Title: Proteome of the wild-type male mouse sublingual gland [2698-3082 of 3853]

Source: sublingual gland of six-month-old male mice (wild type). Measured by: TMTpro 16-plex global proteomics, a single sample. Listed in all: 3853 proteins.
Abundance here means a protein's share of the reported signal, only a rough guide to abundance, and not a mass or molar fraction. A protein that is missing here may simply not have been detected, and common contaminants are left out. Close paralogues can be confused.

rank	gene_name	abundance (ppm)
2698	Smap1	26
2699	Trip10	26
2700	Rab21	26
2701	Ttc1	26
2702	Mrps9	25
2703	Jagn1	25
2704	Yy1	25
2705	Camk2g	25
2706	Tom1l1	25
2707	Ccdc90b	25
2708	Paip1	25
2709	Paip2b	25
2710	Fxr2	25
2711	Tkfc	25
2712	Phldb1	25
2713	Eif2b2	25
2714	Ccdc124	25
2715	Pld3	25
2716	Pmpcb	25
2717	Stambp	25
2718	Crabp1	25
2719	Pfkfb2	25
2720	Cpsf1	25
2721	Cox17	25
2722	Ccdc51	25
2723	Nectin2	25
2724	Inpp5j	25
2725	S100a4	25
2726	Tbc1d22a	25
2727	Lsm12	25
2728	Kcnn4	25
2729	Slc29a1	25
2730	Ptcd3	25
2731	Upf2	25
2732	Rap1gap2	25
2733	Ces2c	24
2734	Ndufb2	24
2735	Larp4b	24
2736	Vmp1	24
2737	Ctdp1	24
2738	Vps52	24
2739	Tmem43	24
2740	Stx3	24
2741	Itgb3	24
2742	Mcat	24
2743	Tubb3	24
2744	Papss2	24
2745	Ndst1	24
2746	Plcb3	24
2747	Tap1	24
2748	Abcc1	24
2749	Dhrs7b	24
2750	Rabgef1	24
2751	Itfg1	24
2752	Ndufb1	24
2753	Fam221a	24
2754	Gnl1	24
2755	Ethe1	24
2756	Tdrd3	24
2757	Tmem30b	24
2758	Pea15	24
2759	Htt	24
2760	Hddc2	24
2761	Itch	24
2762	Xrn2	24
2763	Polb	24
2764	Prrc2c	24
2765	Abcb7	24
2766	Herpud1	24
2767	H2-Q10	24
2768	Hectd1	24
2769	Jchain	24
2770	Rpp25l	23
2771	Arhgef7	23
2772	Cisd3	23
2773	Dr1	23
2774	Scd3	23
2775	Igkv6-17	23
2776	Coa6	23
2777	Memo1	23
2778	Unc119b	23
2779	Ccdc93	23
2780	Znf629	23
2781	Mrps27	23
2782	Mrpl37	23
2783	Ascc3	23
2784	Inhca	23
2785	Dtymk	23
2786	Ppox	23
2787	Pak4	23
2788	Ebag9	23
2789	Hmox2	23
2790	Nup62	23
2791	Isyna1	23
2792	Usp39	23
2793	Polr2b	23
2794	Hbs1l	23
2795	Tatdn1	23
2796	Ppp1r13l	23
2797	Grk2	23
2798	Dus3l	23
2799	Tiprl	23
2800	Cfi	23
2801	Adck1	23
2802	Nudcd2	23
2803	Fuca1	23
2804	Psme3ip1	23
2805	Tmem115	23
2806	Septin8	23
2807	Nup133	23
2808	Exoc2	23
2809	Bud31	23
2810	Mrtfb	23
2811	Hacd3	23
2812	Tmem168	23
2813	Scpep1	23
2814	Arpp19	23
2815	Poldip3	23
2816	Tsfm	23
2817	Cpsf3	23
2818	Aip	23
2819	Ccdc43	23
2820	Ankfy1	23
2821	Ipo9	22
2822	Arhgef16	22
2823	Mbd2	22
2824	Ears2	22
2825	Col2a1	22
2826	Ppcs	22
2827	Cib1	22
2828	Trappc4	22
2829	Map2k1	22
2830	Eps8	22
2831	Nup107	22
2832	Rnf121	22
2833	Stk3	22
2834	Lad1	22
2835	Mrpl46	22
2836	Scamp2	22
2837	Nemf	22
2838	Sf3a2	22
2839	Nenf	22
2840	Thumpd3	22
2841	Casd1	22
2842	Ptpra	22
2843	Psph	22
2844	Lclat1	22
2845	Cnpy3	22
2846	Ubfd1	22
2847	Nfib	22
2848	Csnk1d	22
2849	Scyl3	22
2850	Acp6	22
2851	Hcls1	22
2852	Emc3	22
2853	Mrc1	22
2854	Serpina6	21
2855	Ubxn1	21
2856	Armh3	21
2857	Cnpy4	21
2858	Eno3	21
2859	Diablo	21
2860	Plscr1	21
2861	Reps1	21
2862	Anks1a	21
2863	Tra2a	21
2864	Gpc4	21
2865	Tax1bp1	21
2866	Tap2	21
2867	Gca	21
2868	Bcl2l13	21
2869	Ctnnal1	21
2870	Smpdl3a	21
2871	Cds2	21
2872	Ppp2r5c	21
2873	Dhcr7	21
2874	Carm1	21
2875	Cggbp1	21
2876	Trappc5	21
2877	Mark2	21
2878	Ints1	21
2879	Xpo5	21
2880	Sfn	21
2881	Slc9a7	21
2882	Ubxn7	21
2883	Dpf2	21
2884	Araf	21
2885	Lsm14a	21
2886	Fndc3b	21
2887	Slc25a18	20
2888	Ambp	20
2889	Emc8	20
2890	Tbc1d17	20
2891	Rab3a	20
2892	Yars2	20
2893	Dynlt1	20
2894	Mrps23	20
2895	Mthfs	20
2896	Dnajc5	20
2897	Bax	20
2898	Naa25	20
2899	Prpsap1	20
2900	Fam50a	20
2901	Tbc1d10a	20
2902	Ncbp3	20
2903	Adpgk	20
2904	Dgat1	20
2905	Afm	20
2906	Rab22a	20
2907	Naalad2	20
2908	Avl9	20
2909	Slc44a1	20
2910	Ppfibp2	20
2911	Mtm1	20
2912	Vamp7	20
2913	Ptp4a2	20
2914	Baiap2	20
2915	Gstt2	20
2916	Slc35c1	20
2917	Rabgap1	20
2918	Ndufaf3	20
2919	Ntpcr	20
2920	Mrpl1	20
2921	Dennd11	20
2922	Thy1	20
2923	Ppp6r1	20
2924	Ahcyl2	20
2925	Dhfr	20
2926	Phykpl	20
2927	Fdx1	20
2928	Stmn1	20
2929	Prp4k	20
2930	Sidt1	20
2931	Vps28	19
2932	Cdk9	19
2933	Fbln5	19
2934	Riox2	19
2935	Exoc5	19
2936	Gfm2	19
2937	Cwf19l1	19
2938	Ralb	19
2939	Prune1	19
2940	Lamtor3	19
2941	Rap2b	19
2942	Ltn1	19
2943	Rnaseh2a	19
2944	Slc25a51	19
2945	Eps15l1	19
2946	Trmt112	19
2947	Slc17a5	19
2948	Elac2	19
2949	Mrpl15	19
2950	Psme3	19
2951	Nxn	19
2952	Sin3a	19
2953	Slc7a1	19
2954	Ppm1b	19
2955	Agt	19
2956	Plcg2	19
2957	Homer2	19
2958	Tanc1	19
2959	Dnase2	19
2960	Dhx32	19
2961	Insr	19
2962	Slc17a9	19
2963	Fntb	19
2964	Gimap4	19
2965	Naa10	19
2966	Eif2d	19
2967	Slc30a5	19
2968	Fam120c	19
2969	Pip4p1	19
2970	Impa2	19
2971	Tspan8	19
2972	Tcf25	19
2973	Ints7	18
2974	Acsm1	18
2975	Ifi30	18
2976	Fam174b	18
2977	Gys1	18
2978	Sf3b4	18
2979	Mbnl1	18
2980	Timm10	18
2981	Osbpl8	18
2982	Mrps28	18
2983	Ciao2b	18
2984	Clasp1	18
2985	Cyp51a1	18
2986	Pck1	18
2987	Gtf2a1	18
2988	Pcgf2	18
2989	Rab24	18
2990	Ogfod3	18
2991	Timm17b	18
2992	Mgat5	18
2993	Tab1	18
2994	Pnpt1	18
2995	Psmb10	18
2996	Ergic2	18
2997	Srp19	18
2998	Triobp	18
2999	Xab2	18
3000	Wdr77	18
3001	Fsd1l	18
3002	Tmem238	18
3003	B3gat3	18
3004	Xpot	18
3005	Stk24	18
3006	Mcu	18
3007	Hsd11b1	18
3008	Pdzrn3	18
3009	Ube3c	18
3010	Rbbp5	18
3011	Thoc1	18
3012	Ppp2r5e	18
3013	Dpm3	18
3014	Git1	18
3015	Clstn1	18
3016	Vipas39	18
3017	Tecpr1	18
3018	Jtb	17
3019	Vps26c	17
3020	B3gnt6	17
3021	Cdc26	17
3022	Vti1a	17
3023	Nelfb	17
3024	Mrpl49	17
3025	Ndrg3	17
3026	Coq3	17
3027	Hdac6	17
3028	Smyd5	17
3029	Mien1	17
3030	Twf2	17
3031	Nudt19	17
3032	Tma7	17
3033	Vps37c	17
3034	Jmjd6	17
3035	Nasp	17
3036	Spag7	17
3037	Inpp5a	17
3038	Dhx30	17
3039	Usp47	17
3040	Nrbp1	17
3041	Rmc1	17
3042	Bcas2	17
3043	Mmab	17
3044	Rras2	17
3045	Afg1l	17
3046	Ppm1h	17
3047	Yipf6	17
3048	Itprid2	17
3049	Thoc2	17
3050	Eif2ak2	17
3051	Trappc13	17
3052	Cmtr1	17
3053	Prrc2b	17
3054	Mcpt4	17
3055	Ivns1abp	17
3056	Ppp2r5a	16
3057	Gripap1	16
3058	Rab11fip1	16
3059	Nup35	16
3060	Vps13b	16
3061	Acsl4	16
3062	Col5a2	16
3063	Chmp1b2	16
3064	Prkab1	16
3065	Wfs1	16
3066	Eefsec	16
3067	Ccdc91	16
3068	Lman2l	16
3069	Necap1	16
3070	Nup58	16
3071	Mcee	16
3072	Trappc11	16
3073	Psmb9	16
3074	Cadm1	16
3075	Tbc1d9b	16
3076	Washc2	16
3077	Rundc1	16
3078	Exosc2	16
3079	Nxf1	16
3080	Epm2aip1	16
3081	Atxn10	16
3082	Abcb10	16